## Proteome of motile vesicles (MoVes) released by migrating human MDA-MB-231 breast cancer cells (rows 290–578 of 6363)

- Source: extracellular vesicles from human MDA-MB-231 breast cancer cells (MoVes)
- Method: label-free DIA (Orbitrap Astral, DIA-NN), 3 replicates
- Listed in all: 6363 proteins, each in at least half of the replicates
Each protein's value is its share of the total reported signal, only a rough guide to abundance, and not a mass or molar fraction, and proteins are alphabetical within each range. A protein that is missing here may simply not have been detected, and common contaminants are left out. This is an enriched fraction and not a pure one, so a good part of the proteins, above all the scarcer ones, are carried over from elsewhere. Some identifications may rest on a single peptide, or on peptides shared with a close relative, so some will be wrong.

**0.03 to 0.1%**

| Symbol | Name |
| --- | --- |
| ABCB7 | Iron-sulfur clusters transporter ABCB7, mitochondrial |
| ABHD10 | Palmitoyl-protein thioesterase ABHD10, mitochondrial |
| ACAA2 | 3-ketoacyl-CoA thiolase, mitochondrial |
| ACAD9 | Complex I assembly factor ACAD9, mitochondrial |
| ADAM10 | Disintegrin and metalloproteinase domain-containing protein 10 |
| AHCY | Adenosylhomocysteinase |
| AHNAK | Neuroblast differentiation-associated protein AHNAK |
| AIFM1 | Apoptosis-inducing factor 1, mitochondrial |
| AK4 | Adenylate kinase 4, mitochondrial |
| ALDH18A1 | Delta-1-pyrroline-5-carboxylate synthase |
| ALDH7A1 | Alpha-aminoadipic semialdehyde dehydrogenase |
| ALDH9A1 | 4-trimethylaminobutyraldehyde dehydrogenase |
| ALG8 | Dolichyl pyrophosphate Glc1Man9GlcNAc2 alpha-1,3-glucosyltransferase |
| ANXA3 | Annexin A3 |
| AP2A1 | AP-2 complex subunit alpha-1 |
| AP2B1 | AP-2 complex subunit beta |
| AP2M1 | AP-2 complex subunit mu |
| APOO | MICOS complex subunit MIC26 |
| ARF1 | ADP-ribosylation factor 1 |
| ARF6 | ADP-ribosylation factor 6 |
| ARL8B | ADP-ribosylation factor-like protein 8B |
| ARPC4 | Actin-related protein 2/3 complex subunit 4 |
| ASPH | Aspartyl/asparaginyl beta-hydroxylase |
| ATP5F1D | ATP synthase F(1) complex subunit delta, mitochondrial |
| ATP5PO | ATP synthase peripheral stalk subunit OSCP, mitochondrial |
| ATP6V0D1 | V-type proton ATPase subunit d 1 |
| AXL | Tyrosine-protein kinase receptor UFO |
| BAK1 | Bcl-2 homologous antagonist/killer |
| BCAT2 | Branched-chain-amino-acid aminotransferase, mitochondrial |
| BDH1 | D-beta-hydroxybutyrate dehydrogenase, mitochondrial |
| BST2 | Bone marrow stromal antigen 2 |
| CALU | Calumenin |
| CAP1 | Adenylyl cyclase-associated protein 1 |
| CAPNS1 | Calpain small subunit 1 |
| CAPZA1 | F-actin-capping protein subunit alpha-1 |
| CCT4 | T-complex protein 1 subunit delta |
| CD47 | Leukocyte surface antigen CD47 |
| CD63 | CD63 antigen |
| CD81 | CD81 antigen |
| CD82 | CD82 antigen |
| CLPTM1 | Putative lipid scramblase CLPTM1 |
| COLGALT1 | Procollagen galactosyltransferase 1 |
| CPD | Carboxypeptidase D |
| CPOX | Oxygen-dependent coproporphyrinogen-III oxidase, mitochondrial |
| CPT1A | Carnitine O-palmitoyltransferase 1, liver isoform |
| CREBRF | CREB3 regulatory factor |
| CSE1L | Exportin-2 |
| CUTA | Protein CutA |
| CYB5B | Cytochrome b5 type B |
| DERL1 | Derlin-1 |
| DHCR7 | 7-dehydrocholesterol reductase |
| DHX30 | ATP-dependent RNA helicase DHX30 |
| DLD | Dihydrolipoyl dehydrogenase, mitochondrial |
| DNAJA3 | DnaJ homolog subfamily A member 3, mitochondrial |
| DPM1 | Dolichol-phosphate mannosyltransferase subunit 1 |
| DYNC1H1 | Cytoplasmic dynein 1 heavy chain 1 |
| ECE1 | Endothelin-converting enzyme 1 |
| ECH1 | Delta(3,5)-Delta(2,4)-dienoyl-CoA isomerase, mitochondrial |
| ECHS1 | Enoyl-CoA hydratase, mitochondrial |
| ECI1 | Enoyl-CoA delta isomerase 1, mitochondrial |
| EDIL3 | EGF-like repeat and discoidin I-like domain-containing protein 3 |
| EEF1G | Elongation factor 1-gamma |
| EHD1 | EH domain-containing protein 1 |
| EHD2 | EH domain-containing protein 2 |
| EIF4A1 | Eukaryotic initiation factor 4A-I |
| EIF5A | Eukaryotic translation initiation factor 5A-1 |
| EMC6 | ER membrane protein complex subunit 6 |
| EPHA2 | Ephrin type-A receptor 2 |
| ERAP1 | Endoplasmic reticulum aminopeptidase 1 |
| ERGIC1 | Endoplasmic reticulum-Golgi intermediate compartment protein 1 |
| ERP44 | Endoplasmic reticulum resident protein 44 |
| ETFA | Electron transfer flavoprotein subunit alpha, mitochondrial |
| ETHE1 | Persulfide dioxygenase ETHE1, mitochondrial |
| FAM162A | Protein FAM162A |
| FAM210A | Protein FAM210A |
| FAM3C | Protein FAM3C |
| FASN | Fatty acid synthase |
| FDPS | Farnesyl pyrophosphate synthase |
| FH | Fumarate hydratase, mitochondrial |
| FKBP1A | Peptidyl-prolyl cis-trans isomerase FKBP1A |
| FLNC | Filamin-C |
| FLOT1 | Flotillin-1 |
| FRMD6 | FERM domain-containing protein 6 |
| GALNT2 | Polypeptide N-acetylgalactosaminyltransferase 2 |
| GFM1 | Elongation factor G, mitochondrial |
| GNA13 | Guanine nucleotide-binding protein subunit alpha-13 |
| GOLGA7 | Golgin subfamily A member 7 |
| GPAA1 | GPI-anchor transamidase component GPAA1 |
| GRPEL1 | GrpE protein homolog 1, mitochondrial |
| GRSF1 | G-rich sequence factor 1 |
| GSTK1 | Glutathione S-transferase kappa 1 |
| HCCS | Holocytochrome c-type synthase |
| HIBADH | 3-hydroxyisobutyrate dehydrogenase, mitochondrial |
| HIGD1A | HIG1 domain family member 1A, mitochondrial |
| HINT2 | Adenosine 5'-monophosphoramidase HINT2 |
| HLA-DPB1 | HLA class II histocompatibility antigen, DP beta 1 chain |
| HLA-DRA | HLA class II histocompatibility antigen, DR alpha chain |
| HSD17B12 | Very-long-chain 3-oxoacyl-CoA reductase |
| HSPA1A | Heat shock 70 kDa protein 1A |
| ICAM1 | Intercellular adhesion molecule 1 |
| IDH2 | Isocitrate dehydrogenase [NADP], mitochondrial |
| IDH3A | Isocitrate dehydrogenase [NAD] subunit alpha, mitochondrial |
| IPO7 | Importin-7 |
| JAGN1 | Protein jagunal homolog 1 |
| KIAA1549 | UPF0606 protein KIAA1549 |
| KIF23 | Kinesin-like protein KIF23 |
| KPNB1 | Importin subunit beta-1 |
| LBR | Delta(14)-sterol reductase LBR |
| LGALS3BP | Galectin-3-binding protein |
| LMAN1 | Protein ERGIC-53 |
| LNPEP | Leucyl-cystinyl aminopeptidase |
| MDH1 | Malate dehydrogenase, cytoplasmic |
| MELTF | Melanotransferrin |
| MFGE8 | Lactadherin |
| MGST1 | Microsomal glutathione S-transferase 1 |
| MGST3 | Glutathione S-transferase 3, mitochondrial |
| MLEC | Malectin |
| MOGS | Mannosyl-oligosaccharide glucosidase |
| MORN1 | MORN repeat-containing protein 1 |
| MRPL1 | Large ribosomal subunit protein uL1m |
| MRPL21 | Large ribosomal subunit protein bL21m |
| MRPL24 | Large ribosomal subunit protein uL24m |
| MRPL37 | Large ribosomal subunit protein mL37 |
| MRPL38 | Large ribosomal subunit protein mL38 |
| MRPL39 | Large ribosomal subunit protein mL39 |
| MRPL41 | Large ribosomal subunit protein mL41 |
| MRPL43 | Large ribosomal subunit protein mL43 |
| MRPL44 | Large ribosomal subunit protein mL44 |
| MRPL45 | Large ribosomal subunit protein mL45 |
| MRPL50 | Large ribosomal subunit protein mL50 |
| MRPS17 | Small ribosomal subunit protein uS17m |
| MRPS2 | Small ribosomal subunit protein uS2m |
| MRPS22 | Small ribosomal subunit protein mS22 |
| MRPS27 | Small ribosomal subunit protein mS27 |
| MRPS34 | Small ribosomal subunit protein mS34 |
| MRPS7 | Small ribosomal subunit protein uS7m |
| MT-CYB | Cytochrome b |
| MTCH1 | Mitochondrial carrier homolog 1 |
| MTHFD1L | Monofunctional C1-tetrahydrofolate synthase, mitochondrial |
| MVP | Major vault protein |
| MYDGF | Myeloid-derived growth factor |
| MYO5A | Unconventional myosin-Va |
| NAMPT | Nicotinamide phosphoribosyltransferase |
| NAP1L1 | Nucleosome assembly protein 1-like 1 |
| NCLN | BOS complex subunit NCLN |
| NDUFA13 | NADH dehydrogenase [ubiquinone] 1 alpha subcomplex subunit 13 |
| NDUFA4 | Cytochrome c oxidase subunit NDUFA4 |
| NDUFA5 | NADH dehydrogenase [ubiquinone] 1 alpha subcomplex subunit 5 |
| NDUFAF2 | NADH dehydrogenase [ubiquinone] 1 alpha subcomplex assembly factor 2 |
| NDUFB1 | NADH dehydrogenase [ubiquinone] 1 beta subcomplex subunit 1 |
| NDUFB11 | NADH dehydrogenase [ubiquinone] 1 beta subcomplex subunit 11, mitochondrial |
| NDUFB4 | NADH dehydrogenase [ubiquinone] 1 beta subcomplex subunit 4 |
| NDUFB7 | NADH dehydrogenase [ubiquinone] 1 beta subcomplex subunit 7 |
| NDUFB8 | NADH dehydrogenase [ubiquinone] 1 beta subcomplex subunit 8, mitochondrial |
| NDUFS1 | NADH-ubiquinone oxidoreductase 75 kDa subunit, mitochondrial |
| NDUFV1 | NADH dehydrogenase [ubiquinone] flavoprotein 1, mitochondrial |
| NDUFV2 | NADH dehydrogenase [ubiquinone] flavoprotein 2, mitochondrial |
| NECTIN2 | Nectin-2 |
| NIBAN2 | Protein Niban 2 |
| NOMO2 | BOS complex subunit NOMO2 |
| NPC1 | NPC intracellular cholesterol transporter 1 |
| NRAS | GTPase NRas |
| NRM | Nurim |
| NSDHL | Sterol-4-alpha-carboxylate 3-dehydrogenase, decarboxylating |
| OPA1 | Dynamin-like GTPase OPA1, mitochondrial |
| OXA1L | Mitochondrial inner membrane protein OXA1L |
| PABPC1 | Polyadenylate-binding protein 1 |
| PARK7 | Parkinson disease protein 7 |
| PC | Pyruvate carboxylase, mitochondrial |
| PDCD6IP | Programmed cell death 6-interacting protein |
| PDHB | Pyruvate dehydrogenase E1 component subunit beta, mitochondrial |
| PDLIM7 | PDZ and LIM domain protein 7 |
| PDPR | Pyruvate dehydrogenase phosphatase regulatory subunit, mitochondrial |
| PGAM5 | Serine/threonine-protein phosphatase PGAM5, mitochondrial |
| PITRM1 | Presequence protease, mitochondrial |
| PLD3 | 5'-3' exonuclease PLD3 |
| PLEC | Plectin |
| PLOD3 | Multifunctional procollagen lysine hydroxylase and glycosyltransferase LH3 |
| PNPT1 | Polyribonucleotide nucleotidyltransferase 1, mitochondrial |
| PODXL | Podocalyxin |
| POLDIP2 | Polymerase delta-interacting protein 2 |
| PPA2 | Inorganic pyrophosphatase 2, mitochondrial |
| PPIF | Peptidyl-prolyl cis-trans isomerase F, mitochondrial |
| PRC1 | Protein regulator of cytokinesis 1 |
| PRDX5 | Peroxiredoxin-5, mitochondrial |
| PRNP | Major prion protein |
| PRRC2A | Protein PRRC2A |
| PSMA1 | Proteasome subunit alpha type-1 |
| PTCD3 | Small ribosomal subunit protein mS39 |
| PTDSS1 | Phosphatidylserine synthase 1 |
| PTDSS2 | Phosphatidylserine synthase 2 |
| PVR | Poliovirus receptor |
| RAB10 | Ras-related protein Rab-10 |
| RAB14 | Ras-related protein Rab-14 |
| RAB7A | Ras-related protein Rab-7a |
| RACGAP1 | Rac GTPase-activating protein 1 |
| RAP2B | Ras-related protein Rap-2b |
| RCN1 | Reticulocalbin-1 |
| RER1 | Protein RER1 |
| RPL12 | Large ribosomal subunit protein uL11 |
| RPL22 | Large ribosomal subunit protein eL22 |
| RPL4 | Large ribosomal subunit protein uL4 |
| RPLP0 | Large ribosomal subunit protein uL10 |
| RPLP2 | Large ribosomal subunit protein P2 |
| RPS16 | Small ribosomal subunit protein uS9 |
| RPS25 | Small ribosomal subunit protein eS25 |
| RPS3 | Small ribosomal subunit protein uS3 |
| RPS6 | Small ribosomal subunit protein eS6 |
| RPS8 | Small ribosomal subunit protein eS8 |
| RPS9 | Small ribosomal subunit protein uS4 |
| RPSA | Small ribosomal subunit protein uS2 |
| RRAS | Ras-related protein R-Ras |
| RTN4 | Reticulon-4 |
| SAR1A | Small COPII coat GTPase SAR1A |
| SCAMP4 | Secretory carrier-associated membrane protein 4 |
| SDHA | Succinate dehydrogenase [ubiquinone] flavoprotein subunit, mitochondrial |
| SEC62 | Translocation protein SEC62 |
| SERINC1 | Serine incorporator 1 |
| SLC2A1 | Solute carrier family 2, facilitated glucose transporter member 1 |
| SLC35B2 | Adenosine 3'-phospho 5'-phosphosulfate transporter 1 |
| SLC44A2 | Choline transporter-like protein 2 |
| SLC52A2 | Solute carrier family 52, riboflavin transporter, member 2 |
| SLC7A1 | High affinity cationic amino acid transporter 1 |
| SPCS2 | Signal peptidase complex subunit 2 |
| SPCS3 | Signal peptidase complex subunit 3 |
| SPTAN1 | Spectrin alpha chain, non-erythrocytic 1 |
| SRPRB | Signal recognition particle receptor subunit beta |
| STIP1 | Stress-induced-phosphoprotein 1 |
| STMN1 | Stathmin |
| SUCLA2 | Succinate--CoA ligase [ADP-forming] subunit beta, mitochondrial |
| SUCLG2 | Succinate--CoA ligase [GDP-forming] subunit beta, mitochondrial |
| SURF4 | Surfeit locus protein 4 |
| TAGLN2 | Transgelin-2 |
| TARS1 | Threonine--tRNA ligase 1, cytoplasmic |
| TBRG4 | FAST kinase domain-containing protein 4 |
| TFAM | Transcription factor A, mitochondrial |
| THBS1 | Thrombospondin-1 |
| THEM6 | Protein THEM6 |
| TIMM22 | Mitochondrial import inner membrane translocase subunit Tim22 |
| TIMM44 | Mitochondrial import inner membrane translocase subunit TIM44 |
| TIMM50 | Mitochondrial import inner membrane translocase subunit TIM50 |
| TLN1 | Talin-1 |
| TM9SF2 | Transmembrane 9 superfamily member 2 |
| TMBIM1 | Protein lifeguard 3 |
| TMCO1 | Calcium load-activated calcium channel |
| TMED4 | Transmembrane emp24 domain-containing protein 4 |
| TMED7 | Transmembrane emp24 domain-containing protein 7 |
| TMEM126A | Transmembrane protein 126A |
| TMEM165 | Putative divalent cation/proton antiporter TMEM165 |
| TMEM167A | Protein kish-A |
| TMEM65 | Transmembrane protein 65 |
| TMEM70 | Transmembrane protein 70, mitochondrial |
| TOMM22 | Mitochondrial import receptor subunit TOM22 homolog |
| TOR1AIP1 | Torsin-1A-interacting protein 1 |
| TRAM1 | Translocating chain-associated membrane protein 1 |
| TRAM2 | Translocating chain-associated membrane protein 2 |
| TSPAN3 | Tetraspanin-3 |
| TUBB4B | Tubulin beta-4B chain |
| TXN | Thioredoxin |
| TXNDC12 | Thioredoxin domain-containing protein 12 |
| TXNRD1 | Thioredoxin reductase 1, cytoplasmic |
| UBA1 | Ubiquitin-like modifier-activating enzyme 1 |
| UBE2V1 | Ubiquitin-conjugating enzyme E2 variant 1 |
| UQCRC2 | Cytochrome b-c1 complex subunit 2, mitochondrial |
| UQCRFS1 | Cytochrome b-c1 complex subunit Rieske, mitochondrial |
| VCL | Vinculin |
| VCP | Transitional endoplasmic reticulum ATPase |
| VPS13A | Intermembrane lipid transfer protein VPS13A |
| YARS2 | Tyrosine--tRNA ligase, mitochondrial |
| YME1L1 | ATP-dependent zinc metalloprotease YME1L1 |
| YWHAG | 14-3-3 protein gamma |
| YWHAQ | 14-3-3 protein theta |

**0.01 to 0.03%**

| Gene name | Name |
| --- | --- |
| CRTAP | Cartilage-associated protein |
| EEF1B2 | Elongation factor 1-beta |
| ETFB | Electron transfer flavoprotein subunit beta |
| KRT18 | Keratin, type I cytoskeletal 18 |
| MPDU1 | Mannose-P-dolichol utilization defect 1 protein |
| MRPL4 | Large ribosomal subunit protein uL4m |
| MRPS35 | Small ribosomal subunit protein mS35 |
| NDUFA10 | NADH dehydrogenase [ubiquinone] 1 alpha subcomplex subunit 10, mitochondrial |
| NDUFA9 | NADH dehydrogenase [ubiquinone] 1 alpha subcomplex subunit 9, mitochondrial |
| PGAM1 | Phosphoglycerate mutase 1 |
| PLXNB2 | Plexin-B2 |
| QSOX2 | Sulfhydryl oxidase 2 |
| RAB1B | Ras-related protein Rab-1B |
| RPS18 | Small ribosomal subunit protein uS13 |
| SLC39A14 | Metal cation symporter ZIP14 |
| SLIT1 | Slit homolog 1 protein |
| TAPBP | Tapasin |